Title: PELP1 – Proline-, glutamic acid- and leucine-rich protein 1 in Homo sapiens [Q8IZL8] (entries 1 to 284 of 852)

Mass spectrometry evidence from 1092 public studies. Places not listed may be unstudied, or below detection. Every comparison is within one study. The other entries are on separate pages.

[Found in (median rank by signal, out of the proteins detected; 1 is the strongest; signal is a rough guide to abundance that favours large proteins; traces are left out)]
• LGG275 astrocytoma cells | #270 of 5300 (1 study)
• hepatocyte-like cells | #320 of 3300 (1 study)
• KBM-7 cells | #500 of 7500 (1 study)
• hepatic progenitor cells | #350 of 3400 (1 study)
• HBLAK cells | #300 of 2400 (1 study)
• D283 Med cells | #590 of 9600 (1 study)
• hESC-derived organoids | #560 of 7200 (1 study)
• Flp-In T-REx 293 cells | #700 of 8300 (1 study)
• RH36 cells | #520 of 4300 (1 study)
• A549-ACE2 cells (Homo sapiens with Severe acute respiratory syndrome-related coronavirus) | #670 of 5700 (1 study)
• cultured cancer cells | #830 of 8300 (1 study)
• PSN1 cells | #870 of 8900 (1 study)
• JeKo-1 cells | #700 of 5500 (1 study)
• A549 cells (Homo sapiens with Human adenovirus C serotype 5) | #740 of 5600 (1 study)
• induced pluripotent stem cells | #860 of 7200 (19 studies, middle half 740 to 1100)
• cortical plate | #520 of 2600 (1 study)
• liver sinusoidal endothelial cells | #870 of 6800 (1 study)
• iPSC-derived cardiac cells | #890 of 6800 (1 study)
• OV231 cells | #910 of 7200 (1 study)
• SK-N-BE(2) cells (Homo sapiens with Human alphaherpesvirus 3) | #810 of 5600 (1 study)
• jejunal enteroids | #890 of 6700 (1 study)
• KYSE-270 cells | #990 of 8300 (1 study)
• A549 cells (Homo sapiens with Influenza B virus) | #820 of 5300 (1 study)
• IMR-90 cells | #980 of 7500 (1 study)
• 1411H cells | #520 of 2100 (1 study)
• peripheral blood AML blasts | #840 of 5500 (1 study)
• ChiPS4 cells | #700 of 3900 (1 study)
• neural stem cells | #1000 of 8400 (2 studies, 620 to 1500)
• iPS cells | #660 of 3400 (5 studies, 440 to 1300)
• TEX cells | #960 of 6800 (1 study)
• N/TERT-1 keratinocytes | #970 of 6900 (1 study)
• CHLA-266 cells | #620 of 2700 (1 study)
• pancreatic cancer cells | #940 of 6300 (3 studies, 780 to 2200)
• cultured adipocytes | #920 of 6000 (1 study)
• ACH-3P cells | #610 of 2600 (1 study)
• medulloblastoma tumor | #1100 of 8300 (1 study)
• HMC3 cells | #1100 of 8100 (2 studies, 1000 to 1100)
• EA.hy926 cells | #1100 of 7900 (2 studies, 800 to 1400)
• HPAC cells | #970 of 6100 (1 study)
• hepatic stellate cells | #1000 of 6400 (1 study)
• naive pluripotent stem cells | #820 of 4300 (1 study)
• ERα-CALUX cells | #870 of 4700 (1 study)
• RD cells | #1100 of 7700 (2 studies, 620 to 1600)
• MEG-01 cells | #1100 of 7300 (2 studies, 740 to 1400)
• SW1710 cells | #650 of 2500 (1 study)
• bladder cancer cell lines | #900 of 4900 (1 study)
• embryonic stem cells | #1100 of 7100 (6 studies, 400 to 1900)
• SCaBER cells | #960 of 5400 (1 study)
• UM-UC-3 cells | #840 of 4100 (2 studies, 590 to 1100)
• medulloblastoma | #1200 of 7700 (2 studies, 1100 to 1200)
• 1321N1 cells | #1400 of 11000 (1 study)
• RS4;11 cells | #1000 of 5800 (1 study)
• H1299 cells | #1200 of 7300 (3 studies, 1100 to 3700)
• NBL-S cells | #840 of 3900 (1 study)
• Merkel cell carcinoma xenograft tumor (Homo sapiens with Mus musculus) | #1400 of 11000 (1 study)
• VM-Cub-1 cells | #660 of 2400 (1 study)
• bone marrow stromal stem cells | #830 of 3700 (1 study)
• A673 cells | #1000 of 5900 (2 studies, 880 to 1200)
• craniopharyngioma | #830 of 3600 (1 study)
• pluripotent stem cells | #1000 of 5600 (1 study)
• testis | #1100 of 5700 (1 study)
• trophectoderm-like cells | #1300 of 8600 (1 study)
• H9 embryonic stem cells | #940 of 4600 (1 study)
• SCC13 cells | #930 of 4400 (1 study)
• PEO1 cells | #1100 of 6300 (1 study)
• exocrine pancreas parenchyma | #1100 of 5900 (1 study)
• ventricular zone | #720 of 2600 (1 study)
• NB1 cells | #1300 of 8300 (2 studies, 960 to 1600)
• DKFZ-BT40 cells | #1100 of 5600 (1 study)
• HEK293 cells | #1100 of 5700 (50 studies, middle half 800 to 1400)
• SW1463 cells | #1300 of 8600 (1 study)
• 1BR3-hTERT cells | #1200 of 7400 (1 study)
• MIA PaCa-2 cells | #1000 of 5200 (12 studies, middle half 680 to 1100)
• T-REx-293 cells | #1200 of 7100 (2 studies, 930 to 1500)
• acute myeloid leukemia cells | #960 of 4300 (1 study)
• DKFZ-BT66 cells | #1100 of 5700 (1 study)
• prostate tumor orthograft (Homo sapiens with Mus musculus) | #800 of 3000 (1 study)
• OVCAR-3 cells | #1400 of 8700 (2 studies, 900 to 1900)
• imBMEP-A cells | #880 of 3500 (1 study)
• iPSC-derived myoblasts | #1100 of 5700 (1 study)
• peripheral blood leukemia cells | #1100 of 5600 (3 studies, 910 to 1500)
• HCCLM3 cells | #1100 of 5800 (1 study)
• SNU-C5 cells (Homo sapiens with Escherichia coli) | #1400 of 9100 (1 study)
• pancreatic stellate cells | #980 of 4200 (1 study)
• KURAMOCHI cells | #1100 of 5100 (1 study)
• T24 cells | #1200 of 5700 (3 studies, 860 to 1900)
• iPSC-derived endothelial cells | #1300 of 6700 (1 study)
• HAP1 cells | #1300 of 7000 (12 studies, middle half 1100 to 1900)
• stem cell-derived islets | #1100 of 4700 (1 study)
• HSMM-C3 cells | #1000 of 4100 (1 study)
• iPSC-derived neural cells | #1400 of 8300 (1 study)
• Huh7 cells (Homo sapiens with MERS coronavirus) | #1300 of 6900 (1 study)
• Huh1 cells | #1200 of 5900 (2 studies, 640 to 1800)
• cancer cell lines | #1300 of 6900 (2 studies, 1100 to 1500)
• SK-MEL-28 cells | #1300 of 7000 (2 studies, 1300 to 1400)
• glioblastoma cells | #1300 of 6400 (5 studies, 1000 to 3400)
• NT2 cells | #1200 of 6100 (2 studies, 780 to 1700)
• cardiac microtissue | #920 of 3300 (1 study)
• CHP-212 cells | #700 of 1900 (1 study)
• gastric cancer cell lines | #1400 of 7500 (1 study)
• ES-2 cells | #1100 of 4800 (1 study)
• Hep3B2.1-7 cells | #1300 of 6600 (1 study)
• 2102Ep cells | #920 of 3200 (1 study)
• HEK293T cells | #1200 of 5300 (46 studies, middle half 970 to 1600)
• Expi293F cells | #950 of 3400 (1 study)
• HEL92.1.7 cells | #1200 of 5800 (1 study)
• A2780 cells | #1400 of 7300 (3 studies, 810 to 1400)
• Ewing sarcoma xenograft tumors (Homo sapiens with Mus musculus) | #1200 of 5600 (1 study)
• BJ-5ta cells | #1300 of 6400 (1 study)
• proximal tubular epithelial cells | #1300 of 6400 (1 study)
• jejunal mucosa | #1300 of 6400 (1 study)
• cultured breast cell line | #1400 of 6900 (1 study)
• NCI-H23 cells | #1200 of 5400 (2 studies, 1100 to 1300)
• LM3 cells | #1200 of 5300 (1 study)
• iPSC-derived cardiomyocyte differentiation culture | #1100 of 4400 (1 study)
• WaGa cells (Homo sapiens with Merkel cell polyomavirus) | #1100 of 4200 (1 study)
• TIG-3 cells | #1400 of 6700 (1 study)
• CD4+ T cells | #1500 of 7700 (3 studies, 490 to 1600)
• MDA-MB-231-LM2 cells | #1200 of 5600 (1 study)
• iPSC-derived podocytes | #980 of 3400 (1 study)
• HEK293T cells (Homo sapiens with Human immunodeficiency virus 2) | #480 of 810 (1 study)
• SU.86.86 cells | #1500 of 7900 (1 study)
• SD-1 cells | #1300 of 5700 (1 study)
• EGI-1 cells | #1300 of 5800 (1 study)
• OECM-1 cells | #1400 of 6700 (1 study)
• AC16 cells | #1400 of 6500 (2 studies)
• HEK293T cells (Homo sapiens with Severe acute respiratory syndrome coronavirus 2) | #1200 of 5200 (1 study)
• ML-2 cells | #1300 of 5800 (1 study)
• 293T cells | #1300 of 5400 (2 studies, 920 to 1600)
• Huh7 xenograft tumor (Homo sapiens with Mus musculus) | #1100 of 4400 (1 study)
• lentoid bodies | #1600 of 8700 (1 study)
• SNU-C5 cells | #1500 of 8000 (1 study)
• SEM cells | #1600 of 8100 (1 study)
• SH-SY5Y cells | #1500 of 7100 (15 studies, middle half 1200 to 1900)
• myospheres | #860 of 2500 (1 study)
• naive T cells | #1300 of 5400 (1 study)
• SK-N-BE(2) cells | #1400 of 6600 (2 studies, 750 to 2100)
• Huh7 cells (Homo sapiens with SARS coronavirus) | #1400 of 6500 (1 study)
• kidney endothelial cells | #1600 of 8500 (1 study)
• tumor pericytes | #1300 of 5600 (1 study)
• prostate cancer cells | #1600 of 8400 (2 studies, 1300 to 2000)
• PeTa cells | #1100 of 3700 (1 study)
• Kasumi-1 cells | #1300 of 5200 (2 studies)
• HepG2 cells | #1400 of 5800 (21 studies, middle half 1000 to 1600)
• MDA-MB-468 cells | #1300 of 5600 (5 studies, 1200 to 2700)
• lung endothelial cells | #1700 of 8500 (1 study)
• giant cell tumor of bone cells | #1500 of 7000 (1 study)
• UPMD2 cells | #1000 of 3200 (1 study)
• iPSC-derived neuronal cells | #1600 of 7600 (1 study)
• HepAD38 cells | #1200 of 4400 (1 study)
• skin tumor | #1500 of 6500 (1 study)
• VCaP cells | #1400 of 6300 (2 studies, 1200 to 1700)
• MKL-1 cells (Homo sapiens with Merkel cell polyomavirus) | #1100 of 3900 (1 study)
• A375 cells | #1400 of 6000 (13 studies, middle half 1000 to 1700)
• induced hepatocytes | #1400 of 5900 (1 study)
• brain endothelial cells | #1700 of 8500 (1 study)
• QBI-293 cells | #1500 of 7000 (1 study)
• SW480 and SW620 cells | #1100 of 3700 (1 study)
• endothelial colony forming cells | #1700 of 8300 (1 study)
• SET-2 cells | #1400 of 5900 (1 study)
• cancer-associated fibroblasts | #1500 of 6700 (2 studies, 1400 to 1700)
• cardiac endothelial cells | #1700 of 8400 (1 study)
• LUHMES cells | #1300 of 4700 (2 studies, 1200 to 1400)
• OCI-AML5 cells | #1400 of 5900 (1 study)
• 293T cells (Homo sapiens with Severe acute respiratory syndrome coronavirus 2) | #1600 of 7600 (1 study)
• memory T cells | #1400 of 5500 (1 study)
• lung adenocarcinoma cells | #1600 of 7100 (2 studies, 740 to 2400)
• Huh7 cells | #1600 of 7200 (11 studies, middle half 1300 to 1700)
• U-87 MG cells | #1400 of 5200 (4 studies, 1100 to 1600)
• OCI-AML3 cells | #1200 of 4300 (3 studies, 1200 to 1400)
• CD34+ bone marrow cells | #1200 of 4100 (1 study)
• iPSC-derived neurons | #1600 of 6800 (6 studies, 830 to 2100)
• JSQ-3 cells | #1100 of 3300 (1 study)
• intestine | #960 of 2600 (1 study)
• LS180 cells | #2000 of 11000 (1 study)
• NCI-H1975 cells | #1400 of 5500 (2 studies)
• neural progenitor cells | #1400 of 5700 (5 studies, 930 to 1800)
• neural stem cell spheroids | #980 of 2600 (1 study)
• aortic endothelial cells | #1800 of 8600 (1 study)
• PC-3 cells | #1500 of 6000 (8 studies, middle half 1300 to 1700)
• iPSC-derived retinal pigment epithelium | #1700 of 7600 (1 study)
• NCI-H660 cells | #1900 of 9500 (1 study)
• NCI-H929 cells | #1800 of 8500 (1 study)
• HaCaT cells | #1500 of 5800 (5 studies, 1100 to 3700)
• SIG-M5 cells | #1500 of 5800 (1 study)
• A375R cells | #1400 of 5600 (1 study)
• KM12 cells | #1400 of 5500 (2 studies, 860 to 2000)
• HL-60 cells | #1400 of 5400 (5 studies, 910 to 2000)
• cerebral organoids | #1500 of 6100 (7 studies, 910 to 3600)
• LNCaP cells | #1500 of 6000 (7 studies, 1100 to 2200)
• Ewing sarcoma cells | #1700 of 7300 (1 study)
• MFM223 and MDA-MB-231 cells | #1600 of 6900 (1 study)
• RC-K8 cells | #1700 of 7800 (1 study)
• CuFi-5 cells | #1200 of 3700 (1 study)
• SUIT-2.028 cells | #820 of 1700 (1 study)
• H4 neuroglioma cells | #1200 of 3500 (1 study)
• LX-2 cells | #1700 of 7300 (2 studies, 1600 to 1800)
• urothelial tumor cells | #1200 of 3700 (1 study)
• enteroids | #1600 of 6300 (1 study)
• frontal lobe | #1100 of 3000 (1 study)
• NIH:OVCAR-3 cells | #1400 of 4900 (1 study)
• trophoblast stem cells | #1400 of 5200 (2 studies, 1400 to 1500)
• 22Rv1 cells | #1400 of 5100 (8 studies, middle half 1000 to 1600)
• BLM cells | #1800 of 7700 (1 study)
• SK-MEL-147 cells | #1800 of 8000 (1 study)
• SNU-423 cells | #1600 of 6600 (1 study)
• H1792 cells | #1100 of 2900 (1 study)
• jejunal enterocytes | #1600 of 6200 (1 study)
• Flp-In 293 cells | #1800 of 7700 (1 study)
• OPM-2 cells | #1800 of 8100 (1 study)
• BE(2)-C cells | #1500 of 5400 (2 studies, 1400 to 1600)
• chronic lymphocytic leukemia cells | #1300 of 3800 (3 studies, 1200 to 1800)
• neuroblastoma cells | #1100 of 2700 (2 studies, 390 to 1700)
• H441 cells | #1800 of 7600 (3 studies, 1500 to 2000)
• brain organoids (Homo sapiens with Oropouche virus) | #1500 of 5200 (1 study)
• A549-ACE2 cells | #1600 of 5700 (3 studies, 700 to 2400)
• lymphoma cell lines | #2000 of 9100 (1 study)
• A549-ACE2 cells (Homo sapiens with Severe acute respiratory syndrome coronavirus 2) | #1600 of 5700 (3 studies, 730 to 2600)
• KG-1 cells | #1600 of 6000 (1 study)
• DAOY cells | #1600 of 5900 (2 studies, 1200 to 2000)
• osteosarcoma cells | #1700 of 7100 (1 study)
• U251 cells | #1500 of 5400 (3 studies, 680 to 1600)
• MelJuSo cells | #1500 of 5000 (2 studies, 830 to 2100)
• Ishikawa cells | #1500 of 5400 (2 studies, 530 to 2500)
• blood outgrowth endothelial cells | #1900 of 8300 (1 study)
• liver endothelial cells | #1900 of 8400 (1 study)
• HUVEC | #1700 of 6300 (6 studies, 780 to 2100)
• 92-1 cells | #1100 of 2900 (1 study)
• skeletal muscle myotubes | #1200 of 3400 (2 studies, 1000 to 1400)
• HUVEC-CS cells | #1600 of 5900 (1 study)
• HEK293 Flp-In cells | #1900 of 8400 (1 study)
• OMM2.3 cells | #1200 of 3300 (1 study)
• AsPC-1 cells | #1500 of 5300 (2 studies, 1100 to 2000)
• LNCaP-abl cells | #920 of 1900 (1 study)
• LP-1 cells | #1900 of 8100 (1 study)
• Burkitt lymphoma tumor | #1500 of 4900 (1 study)
• astrocytes (Homo sapiens with Human immunodeficiency virus 1 with Severe acute respiratory syndrome coronavirus 2) | #1600 of 5600 (1 study)
• SW620 cells | #1700 of 6500 (5 studies, 500 to 2700)
• MCF10A cells | #1600 of 5600 (9 studies, middle half 1400 to 1800)
• A549 cells | #1700 of 6300 (26 studies, middle half 1300 to 2200)
• RD cells (Homo sapiens with Enterovirus A71) | #1100 of 2600 (1 study)
• peripheral blood leukocytes | #1400 of 4100 (1 study)
• OVSAHO cells | #1500 of 5000 (1 study)
• T-ALL cells | #1500 of 4800 (2 studies, 1000 to 2000)
• HFF-1 cells (Homo sapiens with Human betaherpesvirus 5) | #1500 of 5100 (1 study)
• PLB-985 cells | #1700 of 5900 (1 study)
• JJN-3 cells | #2000 of 8400 (1 study)
• DU145 cells | #1700 of 6200 (2 studies, 1300 to 2100)
• pluripotent stem cell-derived neurons | #1400 of 4100 (1 study)
• U2OS cells | #1500 of 5000 (19 studies, middle half 760 to 2000)
• OV81.2 cells | #1800 of 7200 (1 study)
• IGROV1 cells | #1600 of 5200 (1 study)
• UT-7 cells | #1700 of 5900 (1 study)
• pancreatic duct-like organoids | #1600 of 5200 (2 studies, 1200 to 2000)
• CD8+ T cells | #1100 of 2800 (2 studies, 780 to 1500)
• SeAx cells | #1300 of 3500 (1 study)
• HEL cells | #1600 of 5500 (1 study)
• bone marrow mesenchymal stromal cells | #1700 of 5800 (1 study)
• ME-1 cells | #1700 of 5800 (1 study)
• low-grade serous ovarian cancer cells | #1300 of 3400 (1 study)
• JHOC-5 cells | #1800 of 6900 (2 studies, 1500 to 2100)
• organotypic epidermis | #1800 of 6700 (1 study)
• SQ20B cells | #1200 of 3200 (1 study)
• iPSC-derived cardiomyocytes | #1500 of 4600 (8 studies, middle half 1100 to 1700)
• colorectal cancer organoids | #1700 of 6200 (3 studies, 1600 to 2900)
• astrocytes (Homo sapiens with Severe acute respiratory syndrome coronavirus 2) | #1700 of 5600 (1 study)
• dermal lymphatic endothelial cells | #1500 of 4600 (1 study)
• 451Lu cells | #1400 of 4000 (1 study)
• OCI-AML2 cells | #1600 of 5200 (2 studies)
• colon mucosa | #1600 of 4900 (1 study)
• OCI-Ly1 cells | #2000 of 7900 (1 study)
• EOL-1 cells | #1700 of 5900 (1 study)
• diffuse intrinsic pontine glioma cells | #1100 of 2600 (1 study)
• HFF-1 cells | #1600 of 5400 (3 studies, 1600 to 2400)
• LN-229 cells | #1200 of 2900 (1 study)
• head and neck squamous cell carcinoma tumor | #2200 of 9200 (1 study)
• K562 cells | #1700 of 5900 (24 studies, middle half 1100 to 2200)
• NLF cells | #1400 of 3600 (1 study)
• induced neurons | #1700 of 5900 (5 studies, 1100 to 2000)
• Panc-1 cells | #1800 of 6600 (5 studies, 1600 to 3300)
• NCI-H292 cells | #1800 of 6000 (1 study)
• H1688 cells | #1100 of 2200 (1 study)
• H460 cells | #1600 of 4800 (2 studies, 1300 to 1900)
• PNT1A cells | #1700 of 5300 (1 study)